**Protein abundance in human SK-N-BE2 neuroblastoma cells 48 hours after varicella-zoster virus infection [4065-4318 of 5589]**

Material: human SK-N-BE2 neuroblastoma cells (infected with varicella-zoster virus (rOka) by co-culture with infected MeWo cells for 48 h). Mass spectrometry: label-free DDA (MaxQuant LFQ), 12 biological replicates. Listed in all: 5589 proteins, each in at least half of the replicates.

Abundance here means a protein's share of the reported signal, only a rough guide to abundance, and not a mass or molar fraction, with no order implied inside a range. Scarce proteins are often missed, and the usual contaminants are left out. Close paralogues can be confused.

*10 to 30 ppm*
• ABL2 Tyrosine-protein kinase ABL2
• ACAD10 Acyl-CoA dehydrogenase family member 10
• ACBD5 Acyl-CoA-binding domain-containing protein 5
• ACY1 Aminoacylase-1
• ADAT3 Probable inactive tRNA-specific adenosine deaminase-like protein 3
• AK6 Adenylate kinase isoenzyme 6
• AKR1C1 Aldo-keto reductase family 1 member C1
• ALDH6A1 Methylmalonate-semialdehyde/malonate-semialdehyde dehydrogenase [acylating], mitochondrial
• ANKRD17 Ankyrin repeat domain-containing protein 17
• AP1S1 AP-1 complex subunit sigma-1A
• APBB1 Amyloid beta precursor protein binding family B member 1
• APTX Aprataxin
• ARAF Serine/threonine-protein kinase A-Raf
• ARHGAP35 Rho GTPase-activating protein 35
• ARL10 ADP-ribosylation factor-like protein 10
• ARMC10 Armadillo repeat-containing protein 10
• ARVCF Splicing regulator ARVCF
• ATPAF2 ATP synthase mitochondrial F1 complex assembly factor 2
• AURKA Aurora kinase A
• BAG5 BAG family molecular chaperone regulator 5
• BRD8 Bromodomain-containing protein 8
• BUD23 18S rRNA (guanine-N(7))-methyltransferase
• C19orf53 Leydig cell tumor 10 kDa protein homolog
• C8orf33 UPF0488 protein C8orf33
• CACTIN Splicing factor Cactin
• CARS2 Probable cysteine--tRNA ligase, mitochondrial
• CCND1 G1/S-specific cyclin-D1
• CDC123 Translation initiation factor eIF2 assembly protein
• CDC20 Cell division cycle protein 20 homolog
• CDC45 Cell division control protein 45 homolog
• CDC7 Cell division cycle 7-related protein kinase
• CDCA7L Cell division cycle-associated 7-like protein
• CDKAL1 Threonylcarbamoyladenosine tRNA methylthiotransferase
• CENPU Centromere protein U
• CERS6 Ceramide synthase 6
• CHGB Secretogranin-1
• CISD3 CDGSH iron-sulfur domain-containing protein 3, mitochondrial
• CLCN3 H(+)/Cl(-) exchange transporter 3
• CLGN Calmegin
• CLK3 Dual specificity protein kinase CLK3
• CNOT11 CCR4-NOT transcription complex subunit 11
• COG4 Conserved oligomeric Golgi complex subunit 4
• COG7 Conserved oligomeric Golgi complex subunit 7
• COMMD2 COMM domain-containing protein 2
• COTL1 Coactosin-like protein
• CRLF3 Cytokine receptor-like factor 3
• CUTC Copper homeostasis protein cutC homolog
• CWC25 Pre-mRNA-splicing factor CWC25 homolog
• CXADR Coxsackievirus and adenovirus receptor
• CYTH1 Cytohesin-1
• DCAF1 DDB1- and CUL4-associated factor 1
• DCUN1D1 DCN1-like protein 1
• DDHD1 Phospholipase DDHD1
• DERPC Decreased expression in renal and prostate cancer protein
• DLGAP4 Disks large-associated protein 4
• DNASE2 Deoxyribonuclease-2-alpha
• DOCK11 Dedicator of cytokinesis protein 11
• DOCK4 Dedicator of cytokinesis protein 4
• DPH1 2-(3-amino-3-carboxypropyl)histidine synthase subunit 1
• DSCC1 Sister chromatid cohesion protein DCC1
• DUSP11 RNA/RNP complex-1-interacting phosphatase
• DVL2 Segment polarity protein dishevelled homolog DVL-2
• ECT2 Protein ECT2
• EIF4ENIF1 Eukaryotic translation initiation factor 4E transporter
• ELL RNA polymerase II elongation factor ELL
• EPN1 Epsin-1
• ERGIC2 Endoplasmic reticulum-Golgi intermediate compartment protein 2
• ETNK1 Ethanolamine kinase 1
• FAIM Fas apoptotic inhibitory molecule 1
• FBLN1 Fibulin-1
• FDX1 Adrenodoxin, mitochondrial
• FDXR NADPH:adrenodoxin oxidoreductase, mitochondrial
• FNBP1 Formin-binding protein 1
• FNTB Protein farnesyltransferase subunit beta
• FTL Ferritin light chain
• G6PC3 Glucose-6-phosphatase 3
• GATA2 Endothelial transcription factor GATA-2
• GEMIN2 Gem-associated protein 2
• GEMIN6 Gem-associated protein 6
• GLIPR2 Golgi-associated plant pathogenesis-related protein 1
• GLMN Glomulin
• GMPPA Mannose-1-phosphate guanylyltransferase regulatory subunit alpha
• GMPPB Mannose-1-phosphate guanylyltransferase catalytic subunit beta
• GNB4 Guanine nucleotide-binding protein subunit beta-4
• GPD1L Glycerol-3-phosphate dehydrogenase 1-like protein
• H2BC26 Histone H2B type 3-B
• HECTD4 Probable E3 ubiquitin-protein ligase HECTD4
• HINT3 Adenosine 5'-monophosphoramidase HINT3
• HIRA Protein HIRA
• HMGN4 High mobility group nucleosome-binding domain-containing protein 4
• ICMT Protein-S-isoprenylcysteine O-methyltransferase
• IPO13 Importin-13
• ITGAV Integrin alpha-V
• ITSN1 Intersectin-1
• JUNB Transcription factor JunB
• KANSL1 KAT8 regulatory NSL complex subunit 1
• KCTD5 BTB/POZ domain-containing protein KCTD5
• KDM5A Lysine-specific demethylase 5A
• KIF15 Kinesin-like protein KIF15
• KIF26B Kinesin-like protein KIF26B
• KLHDC4 Kelch domain-containing protein 4
• KNL1 Outer kinetochore KNL1 complex subunit KNL1
• KNSTRN Small kinetochore-associated protein
• LAMTOR4 Ragulator complex protein LAMTOR4
• LENG8 Leukocyte receptor cluster member 8
• LMAN2L VIP36-like protein
• LPCAT2 Lysophosphatidylcholine acyltransferase 2
• LRRC20 Leucine-rich repeat-containing protein 20
• LRRC41 Leucine-rich repeat-containing protein 41
• LRRC57 Leucine-rich repeat-containing protein 57
• LYRM7 Complex III assembly factor LYRM7
• MACO1 Macoilin
• MAFF Transcription factor MafF
• MAGI1 Membrane-associated guanylate kinase, WW and PDZ domain-containing protein 1
• MAN1A2 Mannosyl-oligosaccharide 1,2-alpha-mannosidase IB
• MAN2B1 Lysosomal alpha-mannosidase
• MAP4K3 Mitogen-activated protein kinase kinase kinase kinase 3
• MAPK8IP3 C-Jun-amino-terminal kinase-interacting protein 3
• MARK1 Serine/threonine-protein kinase MARK1
• MARS2 Methionine--tRNA ligase, mitochondrial
• MED29 Mediator of RNA polymerase II transcription subunit 29
• MELTF Melanotransferrin
• METTL16 RNA N(6)-adenosine-methyltransferase METTL16
• MICAL1 [F-actin]-monooxygenase MICAL1
• MIS12 Protein MIS12 homolog
• MLST8 Target of rapamycin complex subunit LST8
• MPDZ Multiple PDZ domain protein
• MRFAP1 MORF4 family-associated protein 1
• MRPL51 Large ribosomal subunit protein mL51
• MRTFB Myocardin-related transcription factor B
• MTG1 Mitochondrial ribosome-associated GTPase 1
• MTMR9 Myotubularin-related protein 9
• MTR Methionine synthase
• NAPG Gamma-soluble NSF attachment protein
• NFKB1 Nuclear factor NF-kappa-B p105 subunit
• NHEJ1 Non-homologous end-joining factor 1
• NIPSNAP3A Protein NipSnap homolog 3A
• NKAP NF-kappa-B-activating protein
• NOCT Nocturnin
• NPC1 NPC intracellular cholesterol transporter 1
• NUDT19 Acyl-coenzyme A diphosphatase NUDT19
• NUP42 Nucleoporin NUP42
• ORMDL1 ORM1-like protein 1
• OSGEP tRNA N6-adenosine threonylcarbamoyltransferase
• OTUD4 OTU domain-containing protein 4
• PCCB Propionyl-CoA carboxylase beta chain, mitochondrial
• PCYT2 Ethanolamine-phosphate cytidylyltransferase
• PDCL Phosducin-like protein
• PDK1 [Pyruvate dehydrogenase (acetyl-transferring)] kinase isozyme 1, mitochondrial
• PDK3 [Pyruvate dehydrogenase (acetyl-transferring)] kinase isozyme 3, mitochondrial
• PHF8 Histone lysine demethylase PHF8
• PIP4P2 Type 2 phosphatidylinositol 4,5-bisphosphate 4-phosphatase
• PMF1 Polyamine-modulated factor 1
• PNPLA2 Patatin-like phospholipase domain-containing protein 2
• PODXL2 Podocalyxin-like protein 2
• POLR3F DNA-directed RNA polymerase III subunit RPC6
• PPP1R11 E3 ubiquitin-protein ligase PPP1R11
• PTDSS2 Phosphatidylserine synthase 2
• PTEN Phosphatidylinositol 3,4,5-trisphosphate 3-phosphatase and dual-specificity protein phosphatase PTEN
• PTGFRN Prostaglandin F2 receptor negative regulator
• PTGR2 Prostaglandin reductase 2
• PYCR3 Pyrroline-5-carboxylate reductase 3
• RAB5B Ras-related protein Rab-5B
• RBM42 RNA-binding protein 42
• RCOR3 REST corepressor 3
• REL Proto-oncogene c-Rel
• RETREG3 Reticulophagy regulator 3
• RFX5 DNA-binding protein RFX5
• RICTOR Rapamycin-insensitive companion of mTOR
• RNF7 RING-box protein 2
• ROBO2 Roundabout guidance receptor 2
• RP2 Protein XRP2
• RPP25 Ribonuclease P protein subunit p25
• RPS6KB1 Ribosomal protein S6 kinase beta-1
• RPTOR Regulatory-associated protein of mTOR
• RTL5 Retrotransposon Gag-like protein 5
• RTN4IP1 NAD(P)H oxidoreductase RTN4IP1, mitochondrial
• S100A4 Protein S100-A4
• SCAMP2 Secretory carrier-associated membrane protein 2
• SCOC Short coiled-coil protein
• SDHC Succinate dehydrogenase cytochrome b560 subunit, mitochondrial
• SENP1 Sentrin-specific protease 1
• SETD2 Histone-lysine N-methyltransferase SETD2
• SETD7 Histone-lysine N-methyltransferase SETD7
• SETMAR Histone-lysine N-methyltransferase SETMAR
• SEZ6L2 Seizure 6-like protein 2
• SINHCAF SIN3-HDAC complex-associated factor
• SIX3 Homeobox protein SIX3
• SLC25A25 Mitochondrial adenyl nucleotide antiporter SLC25A25
• SLC27A4 Long-chain fatty acid transport protein 4
• SLC39A10 Zinc transporter ZIP10
• SLC39A7 Zinc transporter SLC39A7
• SMAD1 Mothers against decapentaplegic homolog 1
• SMPD3 Sphingomyelin phosphodiesterase 3
• SNRNP27 U4/U6.U5 small nuclear ribonucleoprotein 27 kDa protein
• SOX11 Transcription factor SOX-11
• SP1 Transcription factor Sp1
• SPART Spartin
• SPDL1 Protein Spindly
• SPECC1L Cytospin-A
• SPG21 Maspardin
• SPNS1 Protein spinster homolog 1
• SRSF12 Serine/arginine-rich splicing factor 12
• SSU72 RNA polymerase II subunit A C-terminal domain phosphatase SSU72
• STK38L Serine/threonine-protein kinase 38-like
• STXBP3 Syntaxin-binding protein 3
• SUDS3 Sin3 histone deacetylase corepressor complex component SDS3
• SYNJ2BP Synaptojanin-2-binding protein
• SYNRG Synergin gamma
• TAB1 TGF-beta-activated kinase 1 and MAP3K7-binding protein 1
• TAF1 Transcription initiation factor TFIID subunit 1
• TAF7 Transcription initiation factor TFIID subunit 7
• TAF9B Transcription initiation factor TFIID subunit 9B
• TAMM41 Phosphatidate cytidylyltransferase, mitochondrial
• TBC1D13 TBC1 domain family member 13
• TCEAL3/TCEAL5/TCEAL6 Transcription elongation factor A protein-like 3
• TGOLN2 Trans-Golgi network integral membrane protein 2
• TIMM23/TIMM23B Mitochondrial import inner membrane translocase subunit Tim23
• TLE4 Transducin-like enhancer protein 4
• TMEM106B Transmembrane protein 106B
• TMEM132A Transmembrane protein 132A
• TMEM14C Transmembrane protein 14C
• TMEM192 Transmembrane protein 192
• TNIK TRAF2 and NCK-interacting protein kinase
• TOM1 Target of Myb1 membrane trafficking protein
• TOR1B Torsin-1B
• TRAFD1 TRAF-type zinc finger domain-containing protein 1
• TRAM1 Translocating chain-associated membrane protein 1
• TRIM46 Tripartite motif-containing protein 46
• TRIP11 Thyroid receptor-interacting protein 11
• TRUB2 Pseudouridylate synthase TRUB2, mitochondrial
• TUSC3 Dolichyl-diphosphooligosaccharide--protein glycosyltransferase subunit TUSC3
• TWIST1/TWIST2 Twist-related protein 1
• TXNL4A Thioredoxin-like protein 4A
• TYMS Thymidylate synthase
• UAP1L1 UDP-N-acetylhexosamine pyrophosphorylase-like protein 1
• UBE2A Ubiquitin-conjugating enzyme E2 A
• UBR2 E3 ubiquitin-protein ligase UBR2
• UQCC2 Ubiquinol-cytochrome c reductase complex assembly factor 2
• VAMP2 Vesicle-associated membrane protein 2
• VAMP7 Vesicle-associated membrane protein 7
• VKORC1L1 Vitamin K epoxide reductase complex subunit 1-like protein 1
• VPS35L VPS35 endosomal protein-sorting factor-like
• VTI1B Vesicle transport through interaction with t-SNAREs homolog 1B
• WASH3P/WASH2P/WASH6P/… Putative WAS protein family homolog 3
• WDR89 WD repeat-containing protein 89
• WFS1 Wolframin
• XXYLT1 Xyloside xylosyltransferase 1
• YIPF3 Protein YIPF3
• ZBTB11 Zinc finger and BTB domain-containing protein 11
• ZC3H7A Zinc finger CCCH domain-containing protein 7A
• ZCCHC17 Zinc finger CCHC domain-containing protein 17
• ZHX1 Zinc fingers and homeoboxes protein 1
• ZNF280D Zinc finger protein 280D